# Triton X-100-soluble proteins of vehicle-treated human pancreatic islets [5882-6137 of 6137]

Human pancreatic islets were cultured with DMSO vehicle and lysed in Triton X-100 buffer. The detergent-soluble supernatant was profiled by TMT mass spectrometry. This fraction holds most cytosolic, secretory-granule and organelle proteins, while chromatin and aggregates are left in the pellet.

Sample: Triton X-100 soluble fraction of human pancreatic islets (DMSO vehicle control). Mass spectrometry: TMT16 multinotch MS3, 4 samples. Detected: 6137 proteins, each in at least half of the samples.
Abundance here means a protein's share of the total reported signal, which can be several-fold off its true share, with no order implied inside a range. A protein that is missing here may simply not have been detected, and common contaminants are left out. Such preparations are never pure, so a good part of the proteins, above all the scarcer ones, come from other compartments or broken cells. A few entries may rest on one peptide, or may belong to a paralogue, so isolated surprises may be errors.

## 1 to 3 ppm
ATG2A (Autophagy-related protein 2 homolog A) [Q2TAZ0]: usual location: preautophagosomal structure membrane and lipid droplet; BEX1 (Protein BEX1) [Q9HBH7]: usual location: nucleus and cytoplasm; CDC123 (Translation initiation factor eIF2 assembly protein) [O75794]: usual location: cytoplasm; CERK (Ceramide kinase) [Q8TCT0]: usual location: cytoplasm and cell membrane; CLIC6 (Chloride intracellular channel protein 6) [Q96NY7]: usual location: cytoplasm and cell membrane; CRB3 (Protein crumbs homolog 3) [Q9BUF7]: usual location: apical cell membrane and cell junction; CST4 (Cystatin-S) [P01036]: usual location: secreted; CUSTOS (Protein CUSTOS) [Q96C57]: usual location: nucleus; EDEM2 (ER degradation-enhancing alpha-mannosidase-like protein 2) [Q9BV94]: usual location: endoplasmic reticulum; ELOF1 (Transcription elongation factor 1 homolog) [P60002]: usual location: nucleus and chromosome; FAIM (Fas apoptotic inhibitory molecule 1) [Q9NVQ4]: usual location: cytoplasm; FICD (Protein adenylyltransferase FICD) [Q9BVA6]: usual location: endoplasmic reticulum; GALNT12 (Polypeptide N-acetylgalactosaminyltransferase 12) [Q8IXK2]: usual location: Golgi; GEM (GTP-binding protein GEM) [P55040]: usual location: cell membrane; GPAT4 (Glycerol-3-phosphate acyltransferase 4) [Q86UL3]: usual location: endoplasmic reticulum; IGF2BP2 (Insulin-like growth factor 2 mRNA-binding protein 2) [Q9Y6M1]: usual location: nucleus and cytoplasm; IL32 (Interleukin-32) [P24001]: usual location: secreted; ITGB4 (Integrin beta-4) [P16144]: usual location: cell membrane and cell junction; KIF3C (Kinesin-like protein KIF3C) [O14782]: usual location: cytoplasm and cytoskeleton; LAMP5 (Lysosome-associated membrane glycoprotein 5) [Q9UJQ1]: usual location: cell membrane and cytoplasmic vesicle; LIN54 (Protein lin-54 homolog) [Q6MZP7]: usual location: nucleus; MAF1 (Repressor of RNA polymerase III transcription MAF1 homolog) [Q9H063]: usual location: nucleus and cytoplasm; MBTPS1 (Membrane-bound transcription factor site-1 protease) [Q14703]: usual location: endoplasmic reticulum and Golgi; MUL1 (Mitochondrial ubiquitin ligase activator of NFKB 1) [Q969V5]: usual location: mitochondrion and peroxisome; NFKBIE (NF-kappa-B inhibitor epsilon) [O00221]: usual location: cytoplasm; PIK3CA (Phosphatidylinositol 4,5-bisphosphate 3-kinase catalytic subunit alpha isoform) [P42336].
PLAUR (Urokinase plasminogen activator surface receptor) [Q03405]: usual location: cell membrane and cell projection; PPIL2 (RING-type E3 ubiquitin-protein ligase PPIL2) [Q13356]: usual location: nucleus; PRR12 (Proline-rich protein 12) [Q9ULL5]: usual location: nucleus and postsynaptic density; RASSF8 (Ras association domain-containing protein 8) [Q8NHQ8]; RFX5 (DNA-binding protein RFX5) [P48382]: usual location: nucleus; RIMS2 (Regulating synaptic membrane exocytosis protein 2) [Q9UQ26]: usual location: cell membrane and synapse; RNF149 (E3 ubiquitin-protein ligase RNF149) [Q8NC42]: usual location: membrane; SEL1L3 (Protein sel-1 homolog 3) [Q68CR1]: usual location: membrane; SEMA3E (Semaphorin-3E) [O15041]: usual location: secreted; SLBP (Histone RNA hairpin-binding protein) [Q14493]: usual location: cytoplasm and nucleus; SMARCD1 (SWI/SNF-related matrix-associated actin-dependent regulator of chromatin subfamily D member 1) [Q96GM5]: usual location: nucleus; STARD3 (StAR-related lipid transfer protein 3) [Q14849]: usual location: late endosome membrane; STEAP4 (Metalloreductase STEAP4) [Q687X5]: usual location: cell membrane and Golgi; SUPT6H (Transcription elongation factor SPT6) [Q7KZ85]: usual location: nucleus; TBC1D22B (TBC1 domain family member 22B) [Q9NU19]; TMSB15A (Thymosin beta-15A) [P0CG34]: usual location: cytoplasm and cytoskeleton; TRMT1 (tRNA (guanine(26)-N(2))-dimethyltransferase) [Q9NXH9]: usual location: mitochondrion and nucleus; TUBGCP4 (Gamma-tubulin complex component 4) [Q9UGJ1]: usual location: cytoplasm and cytoskeleton; VSIR (V-type immunoglobulin domain-containing suppressor of T-cell activation) [Q9H7M9]: usual location: cell membrane; WDR36 (WD repeat-containing protein 36) [Q8NI36]: usual location: nucleus and nucleolus; ZMYM4 (Zinc finger MYM-type protein 4) [Q5VZL5].

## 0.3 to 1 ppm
AGAP1 (Arf-GAP with GTPase, ANK repeat and PH domain-containing protein 1) [Q9UPQ3]: usual location: cytoplasm; BAG4 (BAG family molecular chaperone regulator 4) [O95429]: usual location: cytoplasm; BAK1 (Bcl-2 homologous antagonist/killer) [Q16611]: usual location: mitochondrion; BICC1 (Protein bicaudal C homolog 1) [Q9H694]: usual location: cytoplasm; CARD6 (Caspase recruitment domain-containing protein 6) [Q9BX69]; DAB2IP (Disabled homolog 2-interacting protein) [Q5VWQ8]: usual location: cytoplasm and cell membrane; DNAJB4 (DnaJ homolog subfamily B member 4) [Q9UDY4]: usual location: cytoplasm and cell membrane; FRZB (Secreted frizzled-related protein 3) [Q92765]: usual location: secreted; HECA (Headcase protein homolog) [Q9UBI9]; HELZ (Probable helicase with zinc finger domain) [P42694]: usual location: nucleus; HOMER3 (Homer protein homolog 3) [Q9NSC5]: usual location: cytoplasm and postsynaptic density; HSPBAP1 (HSPB1-associated protein 1) [Q96EW2]: usual location: cytoplasm; IL18BP (Interleukin-18-binding protein) [O95998]: usual location: secreted.
IRAK1 (Interleukin-1 receptor-associated kinase 1) [P51617]: usual location: cytoplasm and nucleus; KIFC3 (Kinesin-like protein KIFC3) [Q9BVG8]: usual location: cell junction and adherens junction; MAPKAPK3 (MAP kinase-activated protein kinase 3) [Q16644]: usual location: nucleus and cytoplasm; MBD4 (Methyl-CpG-binding domain protein 4) [O95243]: usual location: nucleus; MCM3 (DNA replication licensing factor MCM3) [P25205]: usual location: nucleus and chromosome; METTL2B (tRNA N(3)-cytidine methyltransferase METTL2B) [Q6P1Q9]: usual location: cytoplasm; MORC3 (MORC family CW-type zinc finger protein 3) [Q14149]: usual location: nucleus and nucleoplasm; MOSPD1 (Motile sperm domain-containing protein 1) [Q9UJG1]: usual location: endoplasmic reticulum and Golgi; MPHOSPH8 (M-phase phosphoprotein 8) [Q99549]: usual location: nucleus and chromosome; NABP2 (SOSS complex subunit B1) [Q9BQ15]: usual location: nucleus; NOX4 (NADPH oxidase 4) [Q9NPH5]: usual location: cytoplasm and endoplasmic reticulum; NXT2 (NTF2-related export protein 2) [Q9NPJ8]: usual location: nucleus and cytoplasm; PDP2 ([Pyruvate dehydrogenase [acetyl-transferring]]-phosphatase 2, mitochondrial) [Q9P2J9]: usual location: mitochondrion.
PHYHD1 (Phytanoyl-CoA dioxygenase domain-containing protein 1) [Q5SRE7]; PLEKHG3 (Pleckstrin homology domain-containing family G member 3) [A1L390]: usual location: cytoplasm and cytoskeleton; POF1B (Protein POF1B) [Q8WVV4]: usual location: cell junction and tight junction; PPP1R3F (Protein phosphatase 1 regulatory subunit 3F) [Q6ZSY5]: usual location: membrane; RALYL (RNA-binding Raly-like protein) [Q86SE5]; ROBO2 (Roundabout homolog 2) [Q9HCK4]: usual location: membrane; RRP1B (Ribosomal RNA processing protein 1 homolog B) [Q14684]: usual location: nucleus and nucleolus; SP4 (Transcription factor Sp4) [Q02446]: usual location: nucleus; TDRD7 (Tudor domain-containing protein 7) [Q8NHU6]: usual location: cytoplasm; TEP1 (Telomerase protein component 1) [Q99973]: usual location: nucleus and chromosome; TNFRSF21 (Tumor necrosis factor receptor superfamily member 21) [O75509]: usual location: cell membrane; TNR (Tenascin-R) [Q92752]: usual location: secreted and extracellular space; TTC4 (Tetratricopeptide repeat protein 4) [O95801]: usual location: nucleus and nucleoplasm.
UBP1 (Upstream-binding protein 1) [Q9NZI7]: usual location: nucleus; UHRF2 (E3 ubiquitin-protein ligase UHRF2) [Q96PU4]: usual location: nucleus and chromosome; VWF (von Willebrand factor) [P04275]: usual location: secreted and extracellular space.

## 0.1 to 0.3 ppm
AAR2 (Protein AAR2 homolog) [Q9Y312]; ABRAXAS1 (BRCA1-A complex subunit Abraxas 1) [Q6UWZ7]: usual location: nucleus; AFAP1 (Actin filament-associated protein 1) [Q8N556]: usual location: cytoplasm and cytoskeleton; AGTPBP1 (Cytosolic carboxypeptidase 1) [Q9UPW5]: usual location: cytoplasm and cytosol; AIF1 (Allograft inflammatory factor 1) [P55008]: usual location: cytoplasm and cytoskeleton; AKAP17A (A-kinase anchor protein 17A) [Q02040]: usual location: nucleus; ALAS1 (5-aminolevulinate synthase, non-specific, mitochondrial) [P13196]: usual location: mitochondrion; ALS2 (Alsin) [Q96Q42]; ANG (Angiogenin) [P03950]: usual location: secreted and nucleus; ANKRD44 (Serine/threonine-protein phosphatase 6 regulatory ankyrin repeat subunit B) [Q8N8A2]; AOX1 (Aldehyde oxidase) [Q06278]: usual location: cytoplasm; APAF1 (Apoptotic protease-activating factor 1) [O14727]: usual location: cytoplasm; APBB1 (Amyloid beta precursor protein binding family B member 1) [O00213]: usual location: cell membrane and cytoplasm; ARHGEF37 (Rho guanine nucleotide exchange factor 37) [A1IGU5]; ARV1 (Protein ARV1) [Q9H2C2]: usual location: endoplasmic reticulum; BCL9 (B-cell CLL/lymphoma 9 protein) [O00512]: usual location: nucleus.
BCL9L (B-cell CLL/lymphoma 9-like protein) [Q86UU0]: usual location: nucleus; BSCL2 (Seipin) [Q96G97]: usual location: endoplasmic reticulum and lipid droplet; BTBD10 (BTB/POZ domain-containing protein 10) [Q9BSF8]: usual location: nucleus and cytoplasm; BTC (Probetacellulin) [P35070]: usual location: secreted and extracellular space; C1orf50 (Uncharacterized protein C1orf50) [Q9BV19]; C7 (Complement component C7) [P10643]: usual location: secreted and target cell membrane; CACNB2 (Voltage-dependent L-type calcium channel subunit beta-2) [Q08289]: usual location: cell membrane and sarcolemma; CARD10 (Caspase recruitment domain-containing protein 10) [Q9BWT7]: usual location: cytoplasm; CCN2 (CCN family member 2) [P29279]: usual location: secreted and extracellular space; CDC16 (Cell division cycle protein 16 homolog) [Q13042]: usual location: cytoplasm and cytoskeleton; CDH10 (Cadherin-10) [Q9Y6N8]: usual location: cell membrane; CDH22 (Cadherin-22) [Q9UJ99]: usual location: cell membrane; CDK14 (Cyclin-dependent kinase 14) [O94921]: usual location: cell membrane and cytoplasm; CDR2L (Cerebellar degeneration-related protein 2-like) [Q86X02]; CEMIP2 (Cell surface hyaluronidase CEMIP2) [Q9UHN6]: usual location: cell membrane; CEP97 (Centrosomal protein of 97 kDa) [Q8IW35]: usual location: cytoplasm and cytoskeleton.
CLDN7 (Claudin-7) [O95471]: usual location: cell membrane and basolateral cell membrane; CLEC11A (C-type lectin domain family 11 member A) [Q9Y240]: usual location: cytoplasm and secreted; CNKSR1 (Connector enhancer of kinase suppressor of ras 1) [Q969H4]: usual location: cytoplasm and membrane; COA4 (Cytochrome c oxidase assembly factor 4 homolog, mitochondrial) [Q9NYJ1]: usual location: mitochondrion; CSNK1E (Casein kinase I isoform epsilon) [P49674]: usual location: cytoplasm and nucleus; CTHRC1 (Collagen triple helix repeat-containing protein 1) [Q96CG8]: usual location: secreted and extracellular space; CTSS (Cathepsin S) [P25774]: usual location: lysosome and secreted; CWC22 (Pre-mRNA-splicing factor CWC22 homolog) [Q9HCG8]: usual location: nucleus; DAB2 (Disabled homolog 2) [P98082]: usual location: cytoplasm and cytoplasmic vesicle; DCX (Neuronal migration protein doublecortin) [O43602]: usual location: cytoplasm and cell projection; DDX20 (Probable ATP-dependent RNA helicase DDX20) [Q9UHI6]: usual location: cytoplasm and nucleus; DERL2 (Derlin-2) [Q9GZP9]: usual location: endoplasmic reticulum; DGCR8 (Microprocessor complex subunit DGCR8) [Q8WYQ5]: usual location: nucleus and nucleolus; DNAJC14 (DnaJ homolog subfamily C member 14) [Q6Y2X3]: usual location: endoplasmic reticulum; DNAJC16 (DnaJ homolog subfamily C member 16) [Q9Y2G8]: usual location: endoplasmic reticulum; DNAL1 (Dynein axonemal light chain 1) [Q4LDG9]: usual location: cytoplasm and cytoskeleton.
DOHH (Deoxyhypusine hydroxylase) [Q9BU89]; DOK1 (Docking protein 1) [Q99704]: usual location: cytoplasm and nucleus; EEF1AKMT1 (EEF1A lysine methyltransferase 1) [Q8WVE0]: usual location: cytoplasm; EIF2AK3 (Eukaryotic translation initiation factor 2-alpha kinase 3) [Q9NZJ5]: usual location: endoplasmic reticulum; ERAL1 (GTPase Era, mitochondrial) [O75616]: usual location: mitochondrion; ERCC4 (DNA repair endonuclease XPF) [Q92889]: usual location: nucleus and chromosome; FAM83H (Protein FAM83H) [Q6ZRV2]: usual location: cytoplasm and cytoskeleton; FBXO44 (F-box only protein 44) [Q9H4M3]; FGL1 (Fibrinogen-like protein 1) [Q08830]: usual location: secreted; FHIP2B (FHF complex subunit HOOK-interacting protein 2B) [Q86V87]; FOXJ2 (Forkhead box protein J2) [Q9P0K8]: usual location: nucleus; FOXP4 (Forkhead box protein P4) [Q8IVH2]: usual location: nucleus; FRMD8 (FERM domain-containing protein 8) [Q9BZ67]: usual location: cytoplasm and cytosol; FTSJ1 (tRNA (cytidine(32)/guanosine(34)-2'-O)-methyltransferase) [Q9UET6]: usual location: cytoplasm and nucleus; FTSJ3 (pre-rRNA 2'-O-ribose RNA methyltransferase FTSJ3) [Q8IY81]: usual location: nucleus and nucleolus; GATB (Glutamyl-tRNA(Gln) amidotransferase subunit B, mitochondrial) [O75879]: usual location: mitochondrion.
GPC1 (Glypican-1) [P35052]: usual location: cell membrane and endosome; GPN3 (GPN-loop GTPase 3) [Q9UHW5]; GRAMD4 (GRAM domain-containing protein 4) [Q6IC98]: usual location: mitochondrion and endoplasmic reticulum; GREM2 (Gremlin-2) [Q9H772]: usual location: secreted; HACE1 (E3 ubiquitin-protein ligase HACE1) [Q8IYU2]: usual location: Golgi and cytoplasm; HAUS2 (HAUS augmin-like complex subunit 2) [Q9NVX0]: usual location: cytoplasm and cytoskeleton; HLA-E (HLA class I histocompatibility antigen, alpha chain E) [P13747]: usual location: cell membrane and Golgi; HMG20B (SWI/SNF-related matrix-associated actin-dependent regulator of chromatin subfamily E member 1-related) [Q9P0W2]: usual location: nucleus and chromosome; IER3IP1 (Immediate early response 3-interacting protein 1) [Q9Y5U9]: usual location: endoplasmic reticulum; IMPDH1 (Inosine-5'-monophosphate dehydrogenase 1) [P20839]: usual location: cytoplasm and nucleus; INTS6 (Integrator complex subunit 6) [Q9UL03]: usual location: nucleus and chromosome; ISL1 (Insulin gene enhancer protein ISL-1) [P61371]: usual location: nucleus; KANK3 (KN motif and ankyrin repeat domain-containing protein 3) [Q6NY19]; KRTCAP2 (Dolichyl-diphosphooligosaccharide--protein glycosyltransferase subunit KCP2) [Q8N6L1]: usual location: endoplasmic reticulum; LMOD1 (Leiomodin-1) [P29536]: usual location: cytoplasm and myofibril; LRRC8D (Volume-regulated anion channel subunit LRRC8D) [Q7L1W4]: usual location: cell membrane and endoplasmic reticulum.
LY6H (Lymphocyte antigen 6H) [O94772]: usual location: cell membrane; MALT1 (Mucosa-associated lymphoid tissue lymphoma translocation protein 1) [Q9UDY8]: usual location: cytoplasm and perinuclear region; MAN2A2 (Alpha-mannosidase 2x) [P49641]: usual location: Golgi; MATN2 (Matrilin-2) [O00339]: usual location: secreted; MBD1 (Methyl-CpG-binding domain protein 1) [Q9UIS9]: usual location: nucleus and chromosome; MED14 (Mediator of RNA polymerase II transcription subunit 14) [O60244]: usual location: nucleus; MID1IP1 (Mid1-interacting protein 1) [Q9NPA3]: usual location: nucleus and cytoplasm; MRPS14 (Small ribosomal subunit protein uS14m) [O60783]: usual location: mitochondrion; NAV2 (Neuron navigator 2) [Q8IVL1]: usual location: nucleus; NCBP3 (Nuclear cap-binding protein subunit 3) [Q53F19]: usual location: nucleus and cytoplasm; NCOA4 (Nuclear receptor coactivator 4) [Q13772]: usual location: cytoplasmic vesicle and autophagosome; NDFIP1 (NEDD4 family-interacting protein 1) [Q9BT67]: usual location: endosome membrane and Golgi; NDST1 (Bifunctional heparan sulfate N-deacetylase/N-sulfotransferase 1) [P52848]: usual location: Golgi; NDUFAF5 (Arginine-hydroxylase NDUFAF5, mitochondrial) [Q5TEU4]: usual location: mitochondrion; NDUFAF6 (NADH dehydrogenase (ubiquinone) complex I, assembly factor 6) [Q330K2]: usual location: mitochondrion and cytoplasm; NEMP1 (Nuclear envelope integral membrane protein 1) [O14524]: usual location: nucleus.
NLE1 (Notchless protein homolog 1) [Q9NVX2]: usual location: nucleus and nucleolus; NME7 (Nucleoside diphosphate kinase homolog 7) [Q9Y5B8]: usual location: cytoplasm and cytoskeleton; NOL4L (Nucleolar protein 4-like) [Q96MY1]; NOL7 (U3 small nucleolar RNA-associated protein NOL7) [Q9UMY1]: usual location: nucleus and nucleolus; NOP16 (Nucleolar protein 16) [Q9Y3C1]: usual location: nucleus and nucleolus; NT5C3B (7-methylguanosine phosphate-specific 5'-nucleotidase) [Q969T7]: usual location: cytoplasm; PAN3 (PAN2-PAN3 deadenylation complex subunit PAN3) [Q58A45]: usual location: cytoplasm and p-body; PARM1 (Prostate androgen-regulated mucin-like protein 1) [Q6UWI2]: usual location: cell membrane and Golgi; PDK4 ([Pyruvate dehydrogenase (acetyl-transferring)] kinase isozyme 4, mitochondrial) [Q16654]: usual location: mitochondrion; PGPEP1 (Pyroglutamyl-peptidase 1) [Q9NXJ5]: usual location: cytoplasm; PI4K2B (Phosphatidylinositol 4-kinase type 2-beta) [Q8TCG2]: usual location: cytoplasm and cytosol; PIGBOS1 (Protein PIGBOS1) [A0A0B4J2F0]: usual location: mitochondrion; PJA1 (E3 ubiquitin-protein ligase Praja-1) [Q8NG27]; POLI (DNA polymerase iota) [Q9UNA4]: usual location: nucleus; POLR1F (DNA-directed RNA polymerase I subunit RPA43) [Q3B726]: usual location: nucleus and nucleolus; PPP1R12B (Protein phosphatase 1 regulatory subunit 12B) [O60237]: usual location: cytoplasm and cytoskeleton.
PPP1R14A (Protein phosphatase 1 regulatory subunit 14A) [Q96A00]: usual location: cytoplasm; PPP3CC (Serine/threonine-protein phosphatase 2B catalytic subunit gamma isoform) [P48454]: usual location: mitochondrion; PRKCI (Protein kinase C iota type) [P41743]: usual location: cytoplasm and membrane; R3HCC1L (Coiled-coil domain-containing protein R3HCC1L) [Q7Z5L2]; RAB27B (Ras-related protein Rab-27B) [O00194]: usual location: membrane and late endosome; RAB33A (Ras-related protein Rab-33A) [Q14088]: usual location: cell membrane; RAF1 (RAF proto-oncogene serine/threonine-protein kinase) [P04049]: usual location: cytoplasm and cell membrane; RANGRF (Ran guanine nucleotide release factor) [Q9HD47]: usual location: nucleus and cytoplasm; RFX3 (Transcription factor RFX3) [P48380]: usual location: nucleus; RFXAP (Regulatory factor X-associated protein) [O00287]: usual location: nucleus; RNF7 (RING-box protein 2) [Q9UBF6]: usual location: cytoplasm and nucleus; RPS6KB1 (Ribosomal protein S6 kinase beta-1) [P23443]: usual location: synapse and synaptosome; RRAD (GTP-binding protein RAD) [P55042]: usual location: cell membrane; SDC1 (Syndecan-1) [P18827]: usual location: membrane and secreted; SEC61G (Protein transport protein Sec61 subunit gamma) [P60059]: usual location: endoplasmic reticulum; SENP6 (Sentrin-specific protease 6) [Q9GZR1]: usual location: nucleus.
SENP8 (Sentrin-specific protease 8) [Q96LD8]; SESN2 (Sestrin-2) [P58004]: usual location: cytoplasm; SIGIRR (Single Ig IL-1-related receptor) [Q6IA17]: usual location: membrane; SLC23A2 (Solute carrier family 23 member 2) [Q9UGH3]: usual location: cell membrane; SLC25A17 (Peroxisomal membrane protein PMP34) [O43808]: usual location: cytoplasm and peroxisome; SLC25A35 (Solute carrier family 25 member 35) [Q3KQZ1]: usual location: mitochondrion; SLC35A2 (UDP-galactose translocator) [P78381]: usual location: endoplasmic reticulum and Golgi; SLC38A4 (Sodium-coupled neutral amino acid transporter 4) [Q969I6]: usual location: cell membrane and cell projection; SLC38A7 (Sodium-coupled neutral amino acid transporter 7) [Q9NVC3]: usual location: lysosome and cell projection; SLC8A1 (Sodium/calcium exchanger 1) [P32418]: usual location: cell membrane; SMARCAD1 (SWI/SNF-related matrix-associated actin-dependent regulator of chromatin subfamily A containing DEAD/H box 1) [Q9H4L7]: usual location: nucleus and chromosome; SOX9 (Transcription factor SOX-9) [P48436]: usual location: nucleus; SUGP1 (SURP and G-patch domain-containing protein 1) [Q8IWZ8]: usual location: nucleus; TAB3 (TGF-beta-activated kinase 1 and MAP3K7-binding protein 3) [Q8N5C8]; TAF7 (Transcription initiation factor TFIID subunit 7) [Q15545]: usual location: nucleus; TBPL1 (TATA box-binding protein-like 1) [P62380]: usual location: cytoplasm and nucleus.
THOC6 (THO complex subunit 6) [Q86W42]: usual location: nucleus; TMBIM1 (Protein lifeguard 3) [Q969X1]: usual location: membrane and lysosome; TMEM168 (Transmembrane protein 168) [Q9H0V1]: usual location: nucleus; TPK1 (Thiamine pyrophosphokinase 1) [Q9H3S4]; TSPAN2 (Tetraspanin-2) [O60636]: usual location: membrane; TTI2 (TELO2-interacting protein 2) [Q6NXR4]; TTYH3 (Protein tweety homolog 3) [Q9C0H2]: usual location: cell membrane; TUBG2 (Tubulin gamma-2 chain) [Q9NRH3]: usual location: cytoplasm and cytoskeleton; TUT1 (Speckle targeted PIP5K1A-regulated poly(A) polymerase) [Q9H6E5]: usual location: nucleus and nucleolus; TXNDC15 (Thioredoxin domain-containing protein 15) [Q96J42]: usual location: cell projection and cilium membrane; TXNRD3 (Thioredoxin reductase 3) [Q86VQ6]: usual location: cytoplasm and nucleus; UBAC1 (Ubiquitin-associated domain-containing protein 1) [Q9BSL1]: usual location: cytoplasm; USP13 (Ubiquitin carboxyl-terminal hydrolase 13) [Q92995]: usual location: cytoplasm; USP30 (Ubiquitin carboxyl-terminal hydrolase 30) [Q70CQ3]: usual location: mitochondrion; UTP3 (Something about silencing protein 10) [Q9NQZ2]: usual location: nucleus and nucleolus; VPS54 (Vacuolar protein sorting-associated protein 54) [Q9P1Q0]: usual location: Golgi and membrane.
WDR4 (tRNA (guanine-N(7)-)-methyltransferase non-catalytic subunit WDR4) [P57081]: usual location: nucleus and chromosome; WDR45B (WD repeat domain phosphoinositide-interacting protein 3) [Q5MNZ6]: usual location: preautophagosomal structure and lysosome; WNT4 (Protein Wnt-4) [P56705]: usual location: secreted and extracellular space; YTHDC1 (YTH domain-containing protein 1) [Q96MU7]: usual location: nucleus; ZNF217 (Zinc finger protein 217) [O75362]: usual location: nucleus; ZNF618 (Zinc finger protein 618) [Q5T7W0]: usual location: nucleus and chromosome.

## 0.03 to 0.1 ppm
MED22 (Mediator of RNA polymerase II transcription subunit 22) [Q15528]: usual location: nucleus.